== Homo sapiens Metabotropic glutamate receptor 3 (GRM3) [Q14832] ==

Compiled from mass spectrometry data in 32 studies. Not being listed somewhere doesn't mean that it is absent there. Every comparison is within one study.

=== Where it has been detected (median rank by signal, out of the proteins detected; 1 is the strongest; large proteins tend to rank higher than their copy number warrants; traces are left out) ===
- entorhinal cortex — no. 550 of 4800 (1 study)
- prefrontal cortex — no. 1100 of 8500 (1 study)
- premotor cortex — no. 790 of 3700 (1 study)
- cerebral cortex — no. 1000 of 5500 (4 studies, 740 to 1800)
- temporal cortex — no. 1200 of 4800 (2 studies, 800 to 1500)
- hippocampal graft (Homo sapiens with Mus musculus) — no. 1800 of 7600 (1 study)
- perirhinal cortex — no. 1600 of 4900 (1 study)
- frontal cortex — no. 1500 of 3700 (5 studies, 870 to 2500)
- meninges — no. 1300 of 2400 (1 study)
- CA1 region of hippocampus — no. 1900 of 5300 (1 study)
- brain — no. 2000 of 4700 (3 studies, 1200 to 2400)
- white matter — no. 2400 of 6900 (1 study)
- cerebellum — no. 1900 of 3800 (1 study)
- substantia nigra — no. 2100 of 5000 (2 studies, 1200 to 3100)
- hippocampus — no. 2200 of 4700 (2 studies, 2000 to 2400)
- temporal lobe — no. 2300 of 3800 (1 study)
- cortical organoids — no. 3200 of 6100 (1 study)
- parietal cortex — no. 2600 of 3700 (1 study)
- cerebral organoids — no. 3900 of 7800 (1 study)
- brain organoids (Homo sapiens with Oropouche virus) — no. 3400 of 5200 (1 study)

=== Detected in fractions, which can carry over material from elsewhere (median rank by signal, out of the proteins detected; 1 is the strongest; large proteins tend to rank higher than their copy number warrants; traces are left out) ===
- brain, extracellular vesicles — no. 510 of 2400 (2 studies, 370 to 650)
- cerebral cortex, synaptoneurosomes — no. 810 of 5400 (1 study)
- white matter, extracellular vesicles — no. 980 of 3500 (1 study)
- angular gyrus, sarkosyl-insoluble fraction — no. 1800 of 7500 (1 study)
- cerebral cortex, microvessels — no. 1800 of 6100 (1 study)

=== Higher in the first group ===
- 10-week cortical organoids differentiated from human induced pluripotent stem cells vs human induced pluripotent stem cells (UCLiOO017-A-1 line); cortical organoids (IDMA medium) vs undifferentiated iPSCs: quantified only in IDMA organoid (n=3)
- 10-week cortical organoids differentiated from human induced pluripotent stem cells vs human induced pluripotent stem cells (UCLiOO017-A-1 line); cortical organoids (BrainPhys medium) vs undifferentiated iPSCs: quantified only in BrainPhys organoid (n=3)
- intact dorsal forebrain-enriched telencephalic organoids grown from human H9 embryonic stem cells; day 90 vs day 60: 1.5-fold (n=3)

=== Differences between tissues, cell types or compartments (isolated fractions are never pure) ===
- extracellular vesicles isolated by density gradient from postmortem brain tissue of individuals with Alzheimer's disease; density fraction 4 (endo-lysosomal-enriched EVs) vs fraction 1 (plasma membrane-enriched EVs): 1.7-fold lower (n=8)
- extracellular vesicles isolated by density gradient from postmortem brain tissue of individuals with Alzheimer's disease; density fraction 8 vs fraction 1: 2.1-fold lower (n=5)
- cortical brain tissue of healthy adult humans; isolated cerebral vessels vs bulk cortical tissue: 2.2-fold lower (n=4)
- Homo sapiens prefrontal cortex; large EVs vs small EVs, both from non-demented controls: 3.1-fold higher (n=3, technical repeats)